## Rbx1 – E3 ubiquitin-protein ligase RBX1 in Mus musculus

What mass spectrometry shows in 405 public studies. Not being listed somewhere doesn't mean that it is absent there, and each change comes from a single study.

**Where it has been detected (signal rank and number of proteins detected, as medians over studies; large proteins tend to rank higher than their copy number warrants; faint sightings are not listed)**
late 2-cell embryo | rank 380 of 5200 (2 studies, 290 to 460)
MII oocytes | rank 380 of 5200 (2 studies, 340 to 420)
late 1-cell embryo | rank 440 of 5200 (2 studies, 340 to 550)
spinal cord stem cell cultures | rank 580 of 7700 (1 study)
morula | rank 390 of 2400 (4 studies, 300 to 610)
CGR8 cells | rank 630 of 6000 (1 study)
oocytes | rank 450 of 2800 (4 studies, 230 to 770)
cardiac outflow tract | rank 700 of 6200 (1 study)
Hepa 1-6 cells | rank 700 of 6100 (2 studies, 100 to 1300)
4-cell embryo | rank 400 of 1700 (4 studies, 300 to 1300)
8-cell embryo | rank 370 of 1400 (3 studies, 350 to 420)
paw skin | rank 870 of 6900 (2 studies, 670 to 1100)
metaphase II oocytes | rank 440 of 1600 (1 study)
orthotopic ovarian tumor | rank 340 of 930 (1 study)
Paneth cells (Mus musculus with Salmonella enterica) | rank 760 of 4600 (1 study)
IMG microglial cells | rank 1000 of 7700 (2 studies, 960 to 1100)
stomach | rank 1100 of 8000 (2 studies, 880 to 1300)
1-cell embryo | rank 480 of 1500 (1 study)
Paneth cells | rank 840 of 4600 (1 study)
germinal vesicle oocytes | rank 810 of 3800 (2 studies, 500 to 1100)
2-cell embryo | rank 570 of 1800 (2 studies, 420 to 720)
splenic red pulp macrophages | rank 1100 of 6400 (1 study)
round spermatids | rank 1100 of 6100 (2 studies, 450 to 1800)
spinal cord | rank 840 of 3500 (3 studies, 650 to 4100)
dorsal root ganglion | rank 1400 of 8800 (2 studies, 910 to 1800)
primary neurons | rank 1400 of 9200 (1 study)
retina | rank 1100 of 4600 (6 studies, 400 to 2700)
sciatic nerve | rank 1300 of 6700 (4 studies, 1000 to 1800)
blastocyst | rank 1000 of 4200 (3 studies, 1000 to 1800)
calvarial osteoblasts | rank 1100 of 4800 (1 study)
embryo | rank 1200 of 5400 (2 studies, 550 to 1900)
pancreatic cancer cells | rank 1400 of 7100 (1 study)
peritoneal macrophages | rank 1400 of 6800 (1 study)
embryonic cerebral cortex | rank 1400 of 6200 (2 studies, 1200 to 1600)
BV-2 cells | rank 1400 of 6000 (3 studies, 790 to 2000)
pancreatic epithelial cells | rank 1300 of 5400 (1 study)
3T3-L1 adipocytes | rank 990 of 3000 (1 study)
cancer-associated fibroblasts | rank 1400 of 5500 (1 study)
hematopoietic progenitor cells | rank 1500 of 6600 (1 study)
cortical neurons | rank 1400 of 5500 (5 studies, 720 to 3200)
brain endothelial cells | rank 1400 of 5500 (3 studies, 1400 to 3700)
immortalized bone marrow-derived macrophages | rank 1100 of 3200 (2 studies, 980 to 1200)
oocytes and preimplantation embryos | rank 990 of 2600 (1 study)
RIL-175 cells | rank 860 of 1900 (1 study)
AML12 cells | rank 1500 of 5800 (2 studies)
retinal progenitor cells | rank 1400 of 4700 (1 study)
somites | rank 1700 of 7500 (1 study)
skeletal muscle | rank 1400 of 4600 (5 studies, 1200 to 2200)
posterior presomitic mesoderm | rank 1700 of 7400 (1 study)
tenocytes | rank 1600 of 6200 (1 study)
visceral adipose tissue | rank 1600 of 6300 (2 studies, 1000 to 2200)
prostate | rank 1100 of 3100 (2 studies, 950 to 1300)
MEF cells | rank 1500 of 5100 (1 study)
hippocampal neurons | rank 1800 of 8000 (1 study)
cultured microglia | rank 1700 of 7000 (1 study)
GT1-7 cells | rank 1300 of 3700 (1 study)
subcutaneous adipose tissue | rank 1700 of 6200 (2 studies, 1300 to 2000)
CD4+ T cells | rank 1700 of 6600 (6 studies, 650 to 3100)
circle of Willis | rank 1400 of 4000 (1 study)
head | rank 1600 of 5800 (1 study)
T cells | rank 1800 of 6800 (2 studies, 1200 to 2400)
anterior presomitic mesoderm | rank 1900 of 7500 (1 study)
gastrocnemius muscle | rank 1600 of 4700 (2 studies, 1400 to 1700)
mIMCD-3 cells | rank 1600 of 4700 (1 study)
brain | rank 1700 of 5400 (25 studies, middle half 1300 to 2800)
pancreas | rank 2000 of 7400 (2 studies, 1800 to 2200)
forearm bone | rank 1900 of 6400 (1 study)
spermatocytes | rank 2000 of 7000 (1 study)
embryonic fibroblasts | rank 1700 of 5300 (24 studies, middle half 1100 to 2600)
bone marrow-derived macrophages | rank 1900 of 6300 (6 studies, 850 to 4200)
femur | rank 1900 of 6200 (1 study)
preCFU-E bone marrow progenitors | rank 1600 of 4400 (1 study)
blood progenitor cells | rank 2200 of 8300 (1 study)
Th2 cells | rank 2100 of 7100 (1 study)
hypothalamus | rank 2000 of 6600 (4 studies, 1100 to 2800)
immortalized macrophages | rank 1100 of 1900 (1 study)
corpus callosum | rank 1800 of 5100 (2 studies, 590 to 3000)
left ventricle | rank 1800 of 4900 (3 studies, 1700 to 2000)
full-grown oocytes | rank 1200 of 2200 (1 study)
bEnd.3 cells | rank 1900 of 5300 (2 studies, 1700 to 2000)
marginal zone B cells | rank 1800 of 4900 (1 study)
splenic marginal zone B cells | rank 1800 of 4900 (1 study)
pelvis | rank 2000 of 6100 (1 study)
calvaria | rank 1800 of 4600 (1 study)
Hoxb8 progenitor cells | rank 1800 of 4800 (1 study)
NCU10K cells | rank 1600 of 3600 (1 study)
MutuDC cells | rank 2100 of 6400 (1 study)
natural killer cells | rank 1800 of 4600 (2 studies, 1300 to 2300)
embryonic stem cells | rank 1900 of 5000 (21 studies, middle half 1000 to 2400)
thoracic aorta | rank 2400 of 7900 (1 study)
lens fiber cells | rank 1300 of 2400 (1 study)
neuroblastoma tumor | rank 2500 of 8200 (2 studies, 830 to 4100)
cortex | rank 1600 of 3400 (2 studies, 1100 to 2100)
lung neutrophils | rank 1700 of 4000 (2 studies, 1600 to 1900)
Pfa1 cells | rank 1800 of 4100 (1 study)
preMegE bone marrow progenitors | rank 1800 of 4200 (1 study)
right ventricle | rank 2000 of 5000 (2 studies, 1900 to 2000)
lung | rank 2400 of 7100 (4 studies, 1400 to 3200)
neural stem cells | rank 1800 of 4000 (3 studies, 710 to 1900)
CD8+ T cells | rank 2300 of 6700 (12 studies, middle half 1100 to 3100)
spleen | rank 2500 of 8200 (6 studies, 970 to 5000)
heart | rank 2000 of 4900 (9 studies, middle half 1800 to 2100)
quadriceps muscle | rank 1900 of 4700 (2 studies, 1900 to 2000)
striatum | rank 2100 of 5700 (3 studies, 2000 to 3900)
ovary | rank 2400 of 6900 (2 studies, 1400 to 3300)
bone marrow-derived dendritic cells | rank 1600 of 3200 (1 study)
MPC3 cells | rank 1400 of 2500 (1 study)
mammary tumor cells | rank 1500 of 2800 (2 studies, 1100 to 1900)
renal proximal tubule cells | rank 1300 of 2000 (1 study)
neocortex | rank 2100 of 5100 (1 study)
colon | rank 2400 of 6400 (4 studies, 1600 to 3000)
motor cortex | rank 1300 of 2100 (1 study)
osteoclasts | rank 1700 of 3400 (1 study)
kidney | rank 2400 of 6300 (10 studies, middle half 1700 to 3300)
testis | rank 2300 of 5900 (7 studies, 1400 to 4300)
primary myoblasts | rank 2100 of 5000 (2 studies, 2100 to 2200)
C2C12 cells | rank 2600 of 7200 (1 study)
Hoxb8-derived macrophages | rank 2200 of 5100 (2 studies, 2000 to 2400)
Th17 cells | rank 1700 of 3100 (1 study)
brown adipose tissue | rank 2200 of 5300 (6 studies, 850 to 3200)
NIH-3T3 cells | rank 2200 of 4900 (5 studies, 1600 to 3600)
cortical GFP-negative cells | rank 2100 of 4700 (1 study)
gastruloids | rank 2200 of 5000 (1 study)
cytotoxic T cells | rank 2500 of 6600 (5 studies, 1400 to 2600)
left atrium | rank 2300 of 5500 (1 study)
activated splenocytes | rank 2200 of 5000 (1 study)
spinal cord macrophages | rank 2900 of 8400 (1 study)
Neuro-2a cells | rank 1900 of 3500 (3 studies, 630 to 3600)
small cell lung cancer cells | rank 2400 of 5700 (1 study)
naive CD4+ T cells | rank 1800 of 3100 (1 study)
right atrium | rank 2400 of 5500 (1 study)
hippocampus | rank 2200 of 4800 (17 studies, middle half 1800 to 3300)
adipose tissue | rank 2600 of 6500 (1 study)
microglia | rank 2600 of 6300 (7 studies, 690 to 3600)
spermatogonia | rank 2500 of 5900 (2 studies, 1800 to 3200)
rectus femoris muscle | rank 1700 of 2700 (1 study)
cerebral cortex | rank 2200 of 4400 (6 studies, 1500 to 3500)
activated B cells | rank 2900 of 7800 (2 studies)
hippocampal graft (Homo sapiens with Mus musculus) | rank 2900 of 7600 (1 study)
liver | rank 2500 of 5700 (39 studies, middle half 2000 to 3200)
Purkinje cells | rank 1700 of 2600 (1 study)
kidney medullary cells | rank 2200 of 4200 (1 study)
alveolar macrophages | rank 2100 of 4000 (1 study)
spleen T cells | rank 2000 of 3300 (1 study)
sperm | rank 2200 of 4200 (3 studies, 950 to 2800)
thymus | rank 3100 of 7900 (2 studies, 2700 to 3500)
pancreatic islets | rank 2900 of 7200 (4 studies, 1600 to 3400)
Ba/F3 cells | rank 1900 of 2900 (1 study)
muscle | rank 2100 of 3500 (1 study)
submandibular gland | rank 2200 of 3900 (1 study)
cecum | rank 2300 of 4200 (1 study)
fibroblasts | rank 2900 of 6400 (2 studies, 1900 to 3800)
cardiomyocytes | rank 2700 of 5800 (2 studies, 1900 to 3600)
intestinal organoids | rank 2600 of 5300 (2 studies, 2500 to 2800)
sublingual gland | rank 2300 of 3900 (1 study)
cortical cultures (Mus musculus with Human alphaherpesvirus 1) | rank 2300 of 4100 (1 study)
cortical cultures | rank 2400 of 4200 (1 study)
colon epithelial cells | rank 2500 of 4700 (1 study)
Hoxb8-derived neutrophils | rank 2300 of 3900 (1 study)
CLU177 cells | rank 2400 of 4100 (1 study)
soleus muscle | rank 2500 of 4200 (3 studies, 1800 to 2800)
back skin | rank 2300 of 3600 (1 study)
cortico-hippocampal neurons | rank 2400 of 3800 (1 study)
glomerulus | rank 3400 of 7400 (2 studies, 2900 to 3900)
bone marrow monocytes | rank 2500 of 4100 (1 study)
heart left ventricle | rank 2700 of 4600 (4 studies, 1200 to 3400)
dentate gyrus | rank 2800 of 4700 (1 study)
induced regulatory T cells | rank 2500 of 3800 (1 study)
iKras PDAC cells | rank 2900 of 5100 (1 study)
cerebellum | rank 3300 of 6700 (4 studies, 1100 to 4100)
frontal cortex | rank 3000 of 5400 (2 studies, 2100 to 3900)
peritoneal exudate cells | rank 2900 of 4700 (1 study)
lymph node T cells | rank 3500 of 7000 (1 study)
lung tumor | rank 3000 of 5000 (2 studies, 2500 to 3500)
epididymal white adipose tissue | rank 3300 of 6200 (3 studies, 1800 to 3800)
dentate gyrus granule cell layer | rank 2600 of 3700 (1 study)
bone marrow pro/pre-B cells | rank 2800 of 4200 (1 study)
olfactory bulb | rank 3100 of 5200 (2 studies, 1900 to 4400)
blood myeloid cells | rank 3400 of 6000 (1 study)
distal colon | rank 3500 of 6000 (1 study)
gastric epithelial cells | rank 3000 of 4400 (1 study)
neural retina | rank 3300 of 5300 (1 study)
LM3 cells | rank 3500 of 5800 (1 study)
prefrontal cortex | rank 3700 of 6300 (2 studies, 3600 to 3800)
ileum | rank 3800 of 6100 (1 study)
proximal colon | rank 3800 of 5900 (1 study)
kidney tubules | rank 3800 of 6100 (2 studies, 3400 to 4300)
kidney glomerulus | rank 4600 of 8800 (1 study)
bone marrow inflammatory monocytes | rank 4100 of 6700 (1 study)
NSC-34 cells | rank 4000 of 6300 (1 study)
N9 microglia | rank 4000 of 6300 (1 study)
astrocytes | rank 4200 of 6800 (2 studies, 3700 to 4700)
forebrain | rank 4500 of 7600 (1 study)
cortical astrocytes | rank 4200 of 6500 (1 study)
B16-F10 cells | rank 4700 of 7400 (1 study)
lung fibroblasts | rank 4600 of 7100 (1 study)
thalamus | rank 5600 of 8800 (1 study)

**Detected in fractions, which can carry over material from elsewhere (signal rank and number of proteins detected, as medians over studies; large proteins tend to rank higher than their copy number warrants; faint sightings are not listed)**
cortical neuron neurites, neurites | rank 360 of 4500 (1 study)
cortical neuron soma, soma | rank 480 of 5800 (1 study)
E0771 LM2 cells, plasma membrane | rank 570 of 3300 (1 study)
small intestinal epithelial cells, cytosol | rank 790 of 4900 (1 study)
mesothelial cells, cytosol | rank 770 of 4200 (1 study)
bone marrow, cytoplasm | rank 1300 of 7300 (1 study)
embryonic stem cells, chromatin | rank 1400 of 7900 (1 study)
hippocampus, cytosol | rank 1400 of 7800 (1 study)
inferior colliculus, synaptosome-enriched P2 fraction | rank 1200 of 4700 (1 study)
cancer-associated fibroblasts, culture medium | rank 1000 of 3400 (1 study)
cerebral cortex, cytosol | rank 1600 of 8200 (1 study)
embryonic stem cells, nucleus | rank 1500 of 6700 (1 study)
epiblast stem cells, chromatin | rank 1200 of 4000 (1 study)
brain microvessels, microvascular fragments | rank 2100 of 9100 (1 study)
bone marrow, membranes | rank 2300 of 8900 (1 study)
hippocampus, synaptosomes | rank 2400 of 8100 (1 study)

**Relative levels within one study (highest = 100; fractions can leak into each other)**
late 2-cell embryo 100, 4-cell embryo 94, MII oocytes 83, late 1-cell embryo 79, down to blastocyst 27
microglia 100, BV-2 cells 69, cultured microglia 24
fractions of neural stem cells: cytosol 100, whole 61, nucleus 32

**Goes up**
activated vs naive [primary B cells from mouse lymph nodes]: 1.9× (n=3)
repetitive mild closed head injury with vehicle vs naive uninjured [brain of adult male C57BL/6 mice]: 2× (n=4)
day 3 vs day 0 of reprogramming, wild-type [mouse embryonic fibroblasts and early iPSC colonies during reprogramming with Yamanaka factors]: 3.4× (n=3)
RDEB vs wild type, 3-4 weeks old [forepaws of mice]: quantified only in RDEB 4 wk (n=3)
high-fat diet-induced obesity vs chow-fed control [inguinal white adipose tissue of adult male C57BL/6J mice]: 3.6× (n=5)
bafilomycin A1 added to SBI-0206569 and SAR405 vs SBI-0206569 and SAR405 alone [mixed forebrain cultures from mouse]: 2.6× (n=5)

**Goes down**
Myc knockout vs control [splenic follicular B cells from mice, sorted and activated in culture with anti-IgM and IL-4 for 24 h]: 1.6× (n=3)
blastocyst vs full-grown oocyte [blastocysts from C57BL/6J female x PWK/PhJ male mice, cultured in vitro from 8-cell embryos vs full-grown oocytes of C57BL/6J female mice]: 5.4× (n=2)
Compound 27 Elovl1 inhibitor (7 days) vs vehicle [membrane fraction of bone marrow cells from INR leukemic mice co-cultured with bone marrow endothelial cells]: 2.1× (n=3)
CYLD-deficient vs wild-type, day 3 of reprogramming [mouse embryonic fibroblasts and early iPSC colonies during reprogramming with Yamanaka factors]: 2.5× (n=3)
CDAHFD vs regular chow [liver of mice]: 1.7× (n=6)
osmotic stress (sucrose 450 mosm/L, 24 h) vs control medium, both mock transfected [mouse embryonic fibroblast (MEF) cells]: 2.9× (n=5)
osmotic stress (sucrose 450 mosm/L, 24 h) vs control medium, both Bpgm knockdown [mouse embryonic fibroblast (MEF) cells]: 3× (n=5)
E15.5 vs E14 [neocortex lysate of CD-1 mice]: 1.6× (n=3)
valinomycin with oleic acid vs valinomycin alone [mouse NIH-3T3 fibroblasts]: quantified only in Valinomycin (n=3)
24 h 2D culture of primary hepatocytes vs whole liver [primary hepatocytes isolated from liver of adult male C57BL/6NTac mice and 2D-cultured vs liver of adult male C57BL/6NTac mice]: quantified only in Liver (n=8)
voluntary wheel running vs sedentary, female mice at ZT16 [quadriceps muscle of young mice]: 1.6× (n=3)

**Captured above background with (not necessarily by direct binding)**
Advillin-Cre TurboID vs Cre-negative control, both given biotin water [streptavidin pull-downs from L3-L5 dorsal root ganglia of adult mice fed biotin water]: quantified only in TurboID neurons (n=8)

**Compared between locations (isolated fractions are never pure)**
brain capillary fraction vs whole brain lysate [Mus musculus]: 3.3× lower (n=4)
dorsal spinal cord vs dorsal root ganglia [Mus musculus]: 1.7× higher (n=6)
lung vs liver, ZT7 [Mus musculus nuclear extract]: 4.1× lower (n=3)
nucleus vs whole cell input [mouse neural stem cells]: 1.9× lower (n=4)
nucleus vs cytosol [mouse neural stem cells]: 3.2× lower (n=4)